== Proteins in extracellular vesicles from human MDA-MB-468 triple-negative breast cancer cells (vehicle control) (1 to 349 of 2443) ==

Extracellular vesicles were collected from the conditioned medium of MDA-MB-468 cells, a human triple-negative breast cancer line, treated with the DMSO vehicle, and their proteins were measured by label-free DIA mass spectrometry. These cells are the untreated reference for a study of eliglustat, a glucosylceramide synthase (UGCG) inhibitor, and of how cancer cells use vesicle release to clear damaged mitochondria.

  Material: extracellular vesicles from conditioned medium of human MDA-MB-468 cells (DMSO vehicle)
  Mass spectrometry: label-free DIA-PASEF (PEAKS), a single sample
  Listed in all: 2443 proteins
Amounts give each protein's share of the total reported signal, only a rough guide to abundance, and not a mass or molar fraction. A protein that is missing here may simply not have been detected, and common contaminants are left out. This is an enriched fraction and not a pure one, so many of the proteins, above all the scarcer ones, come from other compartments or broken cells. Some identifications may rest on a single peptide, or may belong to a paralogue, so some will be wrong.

EGFR (Epidermal growth factor receptor) [P00533]: 39000 ppm; ACTB (Actin, cytoplasmic 1) [P60709]: 33000 ppm; PTGFRN (Prostaglandin F2 receptor negative regulator) [Q9P2B2]: 22000 ppm; FERMT2 (Fermitin family homolog 2) [Q96AC1]: 21000 ppm; EHD1 (EH domain-containing protein 1) [Q9H4M9]: 17000 ppm; GAPDH (Glyceraldehyde-3-phosphate dehydrogenase) [P04406]: 17000 ppm; PTPRJ (Receptor-type tyrosine-protein phosphatase eta) [Q12913]: 16000 ppm; NT5E (5'-nucleotidase) [P21589]: 13000 ppm; PPIA (Peptidyl-prolyl cis-trans isomerase A) [P62937]: 12000 ppm; CD44 (CD44 antigen) [P16070]: 12000 ppm; VPS28 (Vacuolar protein sorting-associated protein 28 homolog) [Q9UK41]: 12000 ppm; CD9 (CD9 antigen) [P21926]: 12000 ppm; ENO1 (Alpha-enolase) [P06733]: 11000 ppm; ATP1A1 (Sodium/potassium-transporting ATPase subunit alpha-1) [P05023]: 9700 ppm; SUSD2 (Sushi domain-containing protein 2) [Q9UGT4]: 9100 ppm; HSPA8 (Heat shock cognate 71 kDa protein) [P11142]: 9100 ppm; SLC3A2 (Amino acid transporter heavy chain SLC3A2) [P08195]: 8100 ppm; EPCAM (Epithelial cell adhesion molecule) [P16422]: 7600 ppm; ANXA1 (Annexin A1) [P04083]: 7300 ppm; MFGE8 (Lactadherin) [Q08431]: 7100 ppm; ITGAV (Integrin alpha-V) [P06756]: 6900 ppm; SLC1A5 (Neutral amino acid transporter B(0)) [Q15758]: 6700 ppm; EEF1A1 (Elongation factor 1-alpha 1) [P68104]: 6600 ppm; EZR (Ezrin) [P15311]: 6500 ppm; S100A14 (Protein S100-A14) [Q9HCY8]: 6500 ppm; TACSTD2 (Tumor-associated calcium signal transducer 2) [P09758]: 6500 ppm; ALDOA (Fructose-bisphosphate aldolase A) [P04075]: 6300 ppm; FASN (Fatty acid synthase) [P49327]: 6300 ppm; ANXA2 (Annexin A2) [P07355]: 6100 ppm.
PLXNB2 (Plexin-B2) [O15031]: 6100 ppm; ANPEP (Aminopeptidase N) [P15144]: 5700 ppm; MME (Neprilysin) [P08473]: 5600 ppm; YWHAZ (14-3-3 protein zeta/delta) [P63104]: 5500 ppm; GNAI3 (Guanine nucleotide-binding protein G(i) subunit alpha-3) [P08754]: 5400 ppm; UBXN1 (UBX domain-containing protein 1) [Q04323]: 5400 ppm; CD81 (CD81 antigen) [P60033]: 5300 ppm; VCP (Transitional endoplasmic reticulum ATPase) [P55072]: 5200 ppm; ATP1B1 (Sodium/potassium-transporting ATPase subunit beta-1) [P05026]: 5200 ppm; MYOF (Myoferlin) [Q9NZM1]: 5000 ppm; ADAM10 (Disintegrin and metalloproteinase domain-containing protein 10) [O14672]: 5000 ppm; CLIC1 (Chloride intracellular channel protein 1) [O00299]: 4900 ppm; TLN1 (Talin-1) [Q9Y490]: 4900 ppm; S100A16 (Protein S100-A16) [Q96FQ6]: 4700 ppm; PGK1 (Phosphoglycerate kinase 1) [P00558]: 4700 ppm; MSN (Moesin) [P26038]: 4600 ppm; LSR (Lipolysis-stimulated lipoprotein receptor) [Q86X29]: 4500 ppm; STEAP4 (Metalloreductase STEAP4) [Q687X5]: 4400 ppm; S100A10 (Protein S100-A10) [P60903]: 4400 ppm; GNB2 (Guanine nucleotide-binding protein G(I)/G(S)/G(T) subunit beta-2) [P62879]: 4300 ppm; CD59 (CD59 glycoprotein) [P13987]: 4300 ppm; EHD4 (EH domain-containing protein 4) [Q9H223]: 4200 ppm; CTNND1 (Catenin delta-1) [O60716]: 4100 ppm; PPIAL4A (Peptidyl-prolyl cis-trans isomerase A-like 4A) [Q9Y536]: 4100 ppm; HSP90AB1 (Heat shock protein HSP 90-beta) [P08238]: 4100 ppm; RPS27A (Ubiquitin-ribosomal protein eS31 fusion protein) [P62979]: 4000 ppm; AHNAK (Neuroblast differentiation-associated protein AHNAK) [Q09666]: 4000 ppm; UBA52 (Ubiquitin-ribosomal protein eL40 fusion protein) [P62987]: 4000 ppm; TM9SF2 (Transmembrane 9 superfamily member 2) [Q99805]: 3800 ppm.
LY75 (Lymphocyte antigen 75) [O60449]: 3600 ppm; GDI2 (Rab GDP dissociation inhibitor beta) [P50395]: 3500 ppm; MYO1C (Unconventional myosin-Ic) [O00159]: 3500 ppm; SERPINA4 (Kallistatin) [P29622]: 3500 ppm; CALM1 (Calmodulin-1) [P0DP23]: 3500 ppm; PPIAL4C (Peptidyl-prolyl cis-trans isomerase A-like 4C) [A0A0B4J2A2]: 3300 ppm; SLC2A1 (Solute carrier family 2, facilitated glucose transporter member 1) [P11166]: 3300 ppm; PPIAL4D (Peptidyl-prolyl cis-trans isomerase A-like 4D) [F5H284]: 3300 ppm; FLNA (Filamin-A) [P21333]: 3300 ppm; ITGA6 (Integrin alpha-6) [P23229]: 3300 ppm; SFN (14-3-3 protein sigma) [P31947]: 3300 ppm; ITGB5 (Integrin beta-5) [P18084]: 3200 ppm; DIP2B (Disco-interacting protein 2 homolog B) [Q9P265]: 3200 ppm; ZSWIM4 (Zinc finger SWIM domain-containing protein 4) [Q9H7M6]: 3200 ppm; YWHAE (14-3-3 protein epsilon) [P62258]: 3200 ppm; IQGAP1 (Ras GTPase-activating-like protein IQGAP1) [P46940]: 3100 ppm; SLC12A2 (Solute carrier family 12 member 2) [P55011]: 3100 ppm; EEF2 (Elongation factor 2) [P13639]: 3000 ppm; ITGB4 (Integrin beta-4) [P16144]: 3000 ppm; IGSF8 (Immunoglobulin superfamily member 8) [Q969P0]: 3000 ppm; ANXA11 (Annexin A11) [P50995]: 2900 ppm; ANXA6 (Annexin A6) [P08133]: 2900 ppm; GNB1 (Guanine nucleotide-binding protein G(I)/G(S)/G(T) subunit beta-1) [P62873]: 2900 ppm; CFL1 (Cofilin-1) [P23528]: 2800 ppm; ANXA3 (Annexin A3) [P12429]: 2800 ppm; MARCKS (Myristoylated alanine-rich C-kinase substrate) [P29966]: 2700 ppm; ARRDC1 (Arrestin domain-containing protein 1) [Q8N5I2]: 2700 ppm; RARRES1 (Retinoic acid receptor responder protein 1) [P49788]: 2700 ppm; HSP90AA1 (Heat shock protein HSP 90-alpha) [P07900]: 2600 ppm.
TSPAN9 (Tetraspanin-9) [O75954]: 2500 ppm; CRABP2 (Cellular retinoic acid-binding protein 2) [P29373]: 2500 ppm; CCDC168 (Leucine-rich repeat transmembrane protein CCDC168) [Q8NDH2]: 2500 ppm; CDC42 (Cell division control protein 42 homolog) [P60953]: 2500 ppm; EEF1A2 (Elongation factor 1-alpha 2) [Q05639]: 2400 ppm; ICAM1 (Intercellular adhesion molecule 1) [P05362]: 2400 ppm; HLA-A (HLA class I histocompatibility antigen, A alpha chain) [P04439]: 2400 ppm; B2M (Beta-2-microglobulin) [P61769]: 2300 ppm; VPS37B (Vacuolar protein sorting-associated protein 37B) [Q9H9H4]: 2300 ppm; TUBB (Tubulin beta chain) [P07437]: 2300 ppm; PRDX6 (Peroxiredoxin-6) [P30041]: 2300 ppm; ENO3 (Beta-enolase) [P13929]: 2200 ppm; CLDN7 (Claudin-7) [O95471]: 2200 ppm; AARS1 (Alanine--tRNA ligase, cytoplasmic) [P49588]: 2100 ppm; RAB7A (Ras-related protein Rab-7a) [P51149]: 2100 ppm; PTK7 (Inactive tyrosine-protein kinase 7) [Q13308]: 2100 ppm; CTNNB1 (Catenin beta-1) [P35222]: 2100 ppm; ITGB1 (Integrin beta-1) [P05556]: 2000 ppm; CD109 (CD109 antigen) [Q6YHK3]: 2000 ppm; LDHA (L-lactate dehydrogenase A chain) [P00338]: 2000 ppm; TAGLN2 (Transgelin-2) [P37802]: 2000 ppm; ANXA5 (Annexin A5) [P08758]: 2000 ppm; TFRC (Transferrin receptor protein 1) [P02786]: 1900 ppm; CYFIP1 (Cytoplasmic FMR1-interacting protein 1) [Q7L576]: 1900 ppm; PPA1 (Inorganic pyrophosphatase) [Q15181]: 1900 ppm; PFN1 (Profilin-1) [P07737]: 1900 ppm; S100A11 (Protein S100-A11) [P31949]: 1900 ppm; YWHAB (14-3-3 protein beta/alpha) [P31946]: 1900 ppm; PDCD6 (Programmed cell death protein 6) [O75340]: 1800 ppm.
ANXA7 (Annexin A7) [P20073]: 1800 ppm; NCKAP1 (Nck-associated protein 1) [Q9Y2A7]: 1800 ppm; AGRN (Agrin) [O00468]: 1800 ppm; HSPA1A (Heat shock 70 kDa protein 1A) [P0DMV8]: 1800 ppm; F3 (Tissue factor) [P13726]: 1800 ppm; RDX (Radixin) [P35241]: 1800 ppm; ENO2 (Gamma-enolase) [P09104]: 1800 ppm; CTSD (Cathepsin D) [P07339]: 1800 ppm; CNP (2',3'-cyclic-nucleotide 3'-phosphodiesterase) [P09543]: 1700 ppm; SDCBP (Syntenin-1) [O00560]: 1700 ppm; ANXA4 (Annexin A4) [P09525]: 1700 ppm; CLIC4 (Chloride intracellular channel protein 4) [Q9Y696]: 1700 ppm; PROM2 (Prominin-2) [Q8N271]: 1700 ppm; JUP (Junction plakoglobin) [P14923]: 1700 ppm; MYH9 (Myosin-9) [P35579]: 1700 ppm; AFM (Afamin) [P43652]: 1700 ppm; CALR (Calreticulin) [P27797]: 1700 ppm; LANCL2 (LanC-like protein 2) [Q9NS86]: 1700 ppm; PRDX1 (Peroxiredoxin-1) [Q06830]: 1600 ppm; NHERF1 (Na(+)/H(+) exchange regulatory cofactor NHE-RF1) [O14745]: 1600 ppm; TARS1 (Threonine--tRNA ligase 1, cytoplasmic) [P26639]: 1600 ppm; LGALS3BP (Galectin-3-binding protein) [Q08380]: 1600 ppm; NEDD4L (E3 ubiquitin-protein ligase NEDD4-like) [Q96PU5]: 1600 ppm; STOM (Stomatin) [P27105]: 1600 ppm; MYL6 (Myosin light polypeptide 6) [P60660]: 1600 ppm; VAT1 (Synaptic vesicle membrane protein VAT-1 homolog) [Q99536]: 1500 ppm; ST14 (Suppressor of tumorigenicity 14 protein) [Q9Y5Y6]: 1500 ppm; CAP1 (Adenylyl cyclase-associated protein 1) [Q01518]: 1500 ppm; PTPRF (Receptor-type tyrosine-protein phosphatase F) [P10586]: 1500 ppm.
ALCAM (CD166 antigen) [Q13740]: 1500 ppm; ACTR3 (Actin-related protein 3) [P61158]: 1500 ppm; YWHAQ (14-3-3 protein theta) [P27348]: 1500 ppm; PKM (Pyruvate kinase PKM) [P14618]: 1500 ppm; AKAP13 (A-kinase anchor protein 13) [Q12802]: 1400 ppm; ACTN4 (Alpha-actinin-4) [O43707]: 1400 ppm; ATP1B3 (Sodium/potassium-transporting ATPase subunit beta-3) [P54709]: 1400 ppm; VCL (Vinculin) [P18206]: 1400 ppm; ITGB6 (Integrin beta-6) [P18564]: 1400 ppm; TKT (Transketolase) [P29401]: 1300 ppm; TPBG (Trophoblast glycoprotein) [Q13641]: 1300 ppm; MVB12A (Multivesicular body subunit 12A) [Q96EY5]: 1300 ppm; PDCD6IP (Programmed cell death 6-interacting protein) [Q8WUM4]: 1300 ppm; SLC44A1 (Choline transporter-like protein 1) [Q8WWI5]: 1300 ppm; APP (Amyloid-beta precursor protein) [P05067]: 1300 ppm; CLTC (Clathrin heavy chain 1) [Q00610]: 1300 ppm; PACSIN3 (Protein kinase C and casein kinase substrate in neurons protein 3) [Q9UKS6]: 1300 ppm; ROR1 (Inactive tyrosine-protein kinase transmembrane receptor ROR1) [Q01973]: 1300 ppm; CDCP1 (CUB domain-containing protein 1) [Q9H5V8]: 1300 ppm; CCT3 (T-complex protein 1 subunit gamma) [P49368]: 1300 ppm; TSG101 (Tumor susceptibility gene 101 protein) [Q99816]: 1200 ppm; SLC5A6 (Sodium-dependent multivitamin transporter) [Q9Y289]: 1200 ppm; TYK2 (Non-receptor tyrosine-protein kinase TYK2) [P29597]: 1200 ppm; TSPAN4 (Tetraspanin-4) [O14817]: 1200 ppm; MDH1 (Malate dehydrogenase, cytoplasmic) [P40925]: 1200 ppm; MARCKSL1 (MARCKS-related protein) [P49006]: 1200 ppm; YES1 (Tyrosine-protein kinase Yes) [P07947]: 1200 ppm; H4C1 (Histone H4) [P62805]: 1200 ppm; TM9SF4 (Transmembrane 9 superfamily member 4) [Q92544]: 1200 ppm.
AZGP1 (Zinc-alpha-2-glycoprotein) [P25311]: 1200 ppm; SERPINF1 (Pigment epithelium-derived factor) [P36955]: 1100 ppm; RAB10 (Ras-related protein Rab-10) [P61026]: 1100 ppm; CXADR (Coxsackievirus and adenovirus receptor) [P78310]: 1100 ppm; WDR1 (WD repeat-containing protein 1) [O75083]: 1100 ppm; MIF (Macrophage migration inhibitory factor) [P14174]: 1100 ppm; ARF6 (ADP-ribosylation factor 6) [P62330]: 1100 ppm; PPP1R7 (Protein phosphatase 1 regulatory subunit 7) [Q15435]: 1100 ppm; DSTN (Destrin) [P60981]: 1000 ppm; ADGRE5 (Adhesion G protein-coupled receptor E5) [P48960]: 1000 ppm; NOTCH3 (Neurogenic locus notch homolog protein 3) [Q9UM47]: 1000 ppm; VNN1 (Pantetheinase) [O95497]: 1000 ppm; TPI1 (Triosephosphate isomerase) [P60174]: 1000 ppm; PKP3 (Plakophilin-3) [Q9Y446]: 1000 ppm; RAP1B (Ras-related protein Rap-1b) [P61224]: 980 ppm; PHGDH (D-3-phosphoglycerate dehydrogenase) [O43175]: 980 ppm; C3 (Complement C3) [P01024]: 980 ppm; F11R (Junctional adhesion molecule A) [Q9Y624]: 970 ppm; PNP (Purine nucleoside phosphorylase) [P00491]: 960 ppm; LY6E (Lymphocyte antigen 6E) [Q16553]: 960 ppm; UBA1 (Ubiquitin-like modifier-activating enzyme 1) [P22314]: 950 ppm; NIBAN2 (Protein Niban 2) [Q96TA1]: 950 ppm; STIP1 (Stress-induced-phosphoprotein 1) [P31948]: 950 ppm; PTPRK (Receptor-type tyrosine-protein phosphatase kappa) [Q15262]: 940 ppm; GLG1 (Golgi apparatus protein 1) [Q92896]: 940 ppm; ASS1 (Argininosuccinate synthase) [P00966]: 930 ppm; NME2 (Nucleoside diphosphate kinase B) [P22392]: 930 ppm; HSPA4 (Heat shock 70 kDa protein 4) [P34932]: 930 ppm; DDR1 (Epithelial discoidin domain-containing receptor 1) [Q08345]: 920 ppm.
ITGA3 (Integrin alpha-3) [P26006]: 920 ppm; PEBP1 (Phosphatidylethanolamine-binding protein 1) [P30086]: 910 ppm; PHLDA2 (Pleckstrin homology-like domain family A member 2) [Q53GA4]: 910 ppm; ARVCF (Splicing regulator ARVCF) [O00192]: 900 ppm; RAP1A (Ras-related protein Rap-1A) [P62834]: 890 ppm; RALA (Ras-related protein Ral-A) [P11233]: 880 ppm; NAPA (Alpha-soluble NSF attachment protein) [P54920]: 880 ppm; RAP1BL (Ras-related protein Rap-1b-like protein) [A6NIZ1]: 870 ppm; CD14 (Monocyte differentiation antigen CD14) [P08571]: 870 ppm; GNB4 (Guanine nucleotide-binding protein subunit beta-4) [Q9HAV0]: 860 ppm; ACAT2 (Acetyl-CoA acetyltransferase, cytosolic) [Q9BWD1]: 850 ppm; PGAM1 (Phosphoglycerate mutase 1) [P18669]: 850 ppm; PTTG1IP (Pituitary tumor-transforming gene 1 protein-interacting protein) [P53801]: 850 ppm; CPNE3 (Copine-3) [O75131]: 830 ppm; SRI (Sorcin) [P30626]: 820 ppm; NPM1 (Nucleophosmin) [P06748]: 820 ppm; PLS3 (Plastin-3) [P13797]: 810 ppm; ITGA2 (Integrin alpha-2) [P17301]: 800 ppm; AP1M2 (AP-1 complex subunit mu-2) [Q9Y6Q5]: 800 ppm; LAMP1 (Lysosome-associated membrane glycoprotein 1) [P11279]: 790 ppm; SMPDL3B (Acid sphingomyelinase-like phosphodiesterase 3b) [Q92485]: 790 ppm; ACTR2 (Actin-related protein 2) [P61160]: 770 ppm; RHOG (Rho-related GTP-binding protein RhoG) [P84095]: 770 ppm; ADGRG1 (Adhesion G-protein coupled receptor G1) [Q9Y653]: 770 ppm; ABI1 (Abl interactor 1) [Q8IZP0]: 750 ppm; RPS8 (Small ribosomal subunit protein eS8) [P62241]: 750 ppm; EPHB2 (Ephrin type-B receptor 2) [P29323]: 750 ppm; LAMP2 (Lysosome-associated membrane glycoprotein 2) [P13473]: 750 ppm; PCNA (Proliferating cell nuclear antigen) [P12004]: 740 ppm.
BSG (Basigin) [P35613]: 730 ppm; CDC37 (Hsp90 co-chaperone Cdc37) [Q16543]: 730 ppm; DOCK9 (Dedicator of cytokinesis protein 9) [Q9BZ29]: 720 ppm; KRT8 (Keratin, type II cytoskeletal 8) [P05787]: 720 ppm; PSAT1 (Phosphoserine aminotransferase) [Q9Y617]: 720 ppm; RHOA (Transforming protein RhoA) [P61586]: 720 ppm; EEF1G (Elongation factor 1-gamma) [P26641]: 710 ppm; FLOT1 (Flotillin-1) [O75955]: 710 ppm; S100A9 (Protein S100-A9) [P06702]: 700 ppm; PACSIN2 (Protein kinase C and casein kinase substrate in neurons protein 2) [Q9UNF0]: 700 ppm; ARF1 (ADP-ribosylation factor 1) [P84077]: 700 ppm; HMGCS1 (Hydroxymethylglutaryl-CoA synthase, cytoplasmic) [Q01581]: 700 ppm; DDAH2 (Putative hydrolase DDAH2) [O95865]: 690 ppm; CCT8 (T-complex protein 1 subunit theta) [P50990]: 690 ppm; HLA-C (HLA class I histocompatibility antigen, C alpha chain) [P10321]: 690 ppm; CDH1 (Cadherin-1) [P12830]: 690 ppm; GARS1 (Glycine--tRNA ligase) [P41250]: 690 ppm; TCP1 (T-complex protein 1 subunit alpha) [P17987]: 690 ppm; YWHAH (14-3-3 protein eta) [Q04917]: 680 ppm; RPL4 (Large ribosomal subunit protein uL4) [P36578]: 670 ppm; RAB1A (Ras-related protein Rab-1A) [P62820]: 650 ppm; GPRC5A (Retinoic acid-induced protein 3) [Q8NFJ5]: 650 ppm; STXBP3 (Syntaxin-binding protein 3) [O00186]: 650 ppm; CCT6A (T-complex protein 1 subunit zeta) [P40227]: 650 ppm; PTPRA (Receptor-type tyrosine-protein phosphatase alpha) [P18433]: 650 ppm; CCT2 (T-complex protein 1 subunit beta) [P78371]: 640 ppm; GNG12 (Guanine nucleotide-binding protein G(I)/G(S)/G(O) subunit gamma-12) [Q9UBI6]: 640 ppm; CASK (Peripheral plasma membrane protein CASK) [O14936]: 630 ppm; GNAI2 (Guanine nucleotide-binding protein G(i) subunit alpha-2) [P04899]: 630 ppm.
ALDOC (Fructose-bisphosphate aldolase C) [P09972]: 620 ppm; PGD (6-phosphogluconate dehydrogenase, decarboxylating) [P52209]: 620 ppm; MYO1D (Unconventional myosin-Id) [O94832]: 620 ppm; FARP1 (FERM, ARHGEF and pleckstrin domain-containing protein 1) [Q9Y4F1]: 620 ppm; YKT6 (Synaptobrevin homolog YKT6) [O15498]: 590 ppm; COPB2 (Coatomer subunit beta') [P35606]: 590 ppm; ACLY (ATP-citrate synthase) [P53396]: 590 ppm; TXN (Thioredoxin) [P10599]: 590 ppm; MUC16 (Mucin-16) [Q8WXI7]: 580 ppm; RPLP0 (Large ribosomal subunit protein uL10) [P05388]: 580 ppm; RPS4X (Small ribosomal subunit protein eS4, X isoform) [P62701]: 580 ppm; GOT1 (Aspartate aminotransferase, cytoplasmic) [P17174]: 570 ppm; SLC38A2 (Sodium-coupled neutral amino acid symporter 2) [Q96QD8]: 570 ppm; ATIC (Bifunctional purine biosynthesis protein ATIC) [P31939]: 570 ppm; CYRIB (CYFIP-related Rac1 interactor B) [Q9NUQ9]: 570 ppm; EPB41L2 (Band 4.1-like protein 2) [O43491]: 560 ppm; DLG1 (Disks large homolog 1) [Q12959]: 560 ppm; TSPAN14 (Tetraspanin-14) [Q8NG11]: 560 ppm; PLXNA1 (Plexin-A1) [Q9UIW2]: 560 ppm; PSPH (Phosphoserine phosphatase) [P78330]: 550 ppm; RAB14 (Ras-related protein Rab-14) [P61106]: 540 ppm; SPTBN1 (Spectrin beta chain, non-erythrocytic 1) [Q01082]: 530 ppm; KIAA0040 (Uncharacterized protein KIAA0040) [Q15053]: 530 ppm; PLSCR1 (Phospholipid scramblase 1) [O15162]: 530 ppm; ADGRL2 (Adhesion G protein-coupled receptor L2) [O95490]: 530 ppm; CYFIP2 (Cytoplasmic FMR1-interacting protein 2) [Q96F07]: 520 ppm; OCLN (Occludin) [Q16625]: 520 ppm; RAB5C (Ras-related protein Rab-5C) [P51148]: 520 ppm; CAPN2 (Calpain-2 catalytic subunit) [P17655]: 520 ppm.
TSPAN6 (Tetraspanin-6) [O43657]: 520 ppm; KRT19 (Keratin, type I cytoskeletal 19) [P08727]: 520 ppm; TSPAN15 (Tetraspanin-15) [O95858]: 520 ppm; NCL (Nucleolin) [P19338]: 520 ppm; SDCBP2 (Syntenin-2) [Q9H190]: 520 ppm; IDH1 (Isocitrate dehydrogenase [NADP] cytoplasmic) [O75874]: 510 ppm; CAPZA1 (F-actin-capping protein subunit alpha-1) [P52907]: 510 ppm; VTA1 (Vacuolar protein sorting-associated protein VTA1 homolog) [Q9NP79]: 510 ppm; DYNC1H1 (Cytoplasmic dynein 1 heavy chain 1) [Q14204]: 500 ppm; USP14 (Ubiquitin carboxyl-terminal hydrolase 14) [P54578]: 500 ppm; PCSK9 (Proprotein convertase subtilisin/kexin type 9) [Q8NBP7]: 500 ppm; FGFBP1 (Fibroblast growth factor-binding protein 1) [Q14512]: 500 ppm; GPI (Glucose-6-phosphate isomerase) [P06744]: 500 ppm; ATP2B4 (Plasma membrane calcium-transporting ATPase 4) [P23634]: 500 ppm; DSP (Desmoplakin) [P15924]: 500 ppm; YWHAG (14-3-3 protein gamma) [P61981]: 500 ppm; NME2P1 (Putative nucleoside diphosphate kinase) [O60361]: 500 ppm; DPP3 (Dipeptidyl peptidase 3) [Q9NY33]: 490 ppm; RAB8A (Ras-related protein Rab-8A) [P61006]: 480 ppm; NAPG (Gamma-soluble NSF attachment protein) [Q99747]: 480 ppm; ARHGDIA (Rho GDP-dissociation inhibitor 1) [P52565]: 480 ppm; THBS1 (Thrombospondin-1) [P07996]: 470 ppm; EIF5A (Eukaryotic translation initiation factor 5A-1) [P63241]: 470 ppm; ARPC1B (Actin-related protein 2/3 complex subunit 1B) [O15143]: 470 ppm; MYADM (Myeloid-associated differentiation marker) [Q96S97]: 460 ppm; LITAF (Lipopolysaccharide-induced tumor necrosis factor-alpha factor) [Q99732]: 460 ppm; CPNE2 (Copine-2) [Q96FN4]: 460 ppm; SEPTIN2 (Septin-2) [Q15019]: 460 ppm; PLAUR (Urokinase plasminogen activator surface receptor) [Q03405]: 460 ppm.
BROX (BRO1 domain-containing protein BROX) [Q5VW32]: 460 ppm; CPD (Carboxypeptidase D) [O75976]: 450 ppm; G6PD (Glucose-6-phosphate 1-dehydrogenase) [P11413]: 450 ppm; GNAS: 450 ppm; PPP2R1A (Serine/threonine-protein phosphatase 2A 65 kDa regulatory subunit A alpha isoform) [P30153]: 450 ppm; RPS2 (Small ribosomal subunit protein uS5) [P15880]: 450 ppm; PRDX2 (Peroxiredoxin-2) [P32119]: 440 ppm; CPNE1 (Copine-1) [Q99829]: 440 ppm; S100A8 (Protein S100-A8) [P05109]: 430 ppm; MPZL1 (Myelin protein zero-like protein 1) [O95297]: 430 ppm; SLC29A1 (Equilibrative nucleoside transporter 1) [Q99808]: 420 ppm; SPAG1 (Sperm-associated antigen 1) [Q07617]: 420 ppm; PRDX5 (Peroxiredoxin-5, mitochondrial) [P30044]: 420 ppm; CAPZB (F-actin-capping protein subunit beta) [P47756]: 420 ppm; FDPS (Farnesyl pyrophosphate synthase) [P14324]: 420 ppm; CCT7 (T-complex protein 1 subunit eta) [Q99832]: 420 ppm; SYPL1 (Synaptophysin-like protein 1) [Q16563]: 420 ppm; GSTP1 (Glutathione S-transferase P) [P09211]: 420 ppm; RPS16 (Small ribosomal subunit protein uS9) [P62249]: 410 ppm; GSN (Gelsolin) [P06396]: 410 ppm; DAG1 (Dystroglycan 1) [Q14118]: 410 ppm; COTL1 (Coactosin-like protein) [Q14019]: 410 ppm; NCSTN (Nicastrin) [Q92542]: 410 ppm; RPS5 (Small ribosomal subunit protein uS7) [P46782]: 410 ppm; GNA11 (Guanine nucleotide-binding protein subunit alpha-11) [P29992]: 410 ppm; HSPB1 (Heat shock protein beta-1) [P04792]: 410 ppm; GAA (Lysosomal alpha-glucosidase) [P10253]: 400 ppm; ARPC4 (Actin-related protein 2/3 complex subunit 4) [P59998]: 400 ppm; RAN (GTP-binding nuclear protein Ran) [P62826]: 400 ppm.
CUTA (Protein CutA) [O60888]: 400 ppm.

EGFR ranks first, which fits the known EGFR gene amplification in MDA-MB-468 cells. Classic small-vesicle cargo is near the top, including the tetraspanins CD9 and CD81, the tetraspanin partner PTGFRN, lactadherin (MFGE8), the ESCRT component VPS28 and EHD1, alongside epithelial surface proteins such as EPCAM and TACSTD2. Some proteins could come from the culture medium rather than the cells.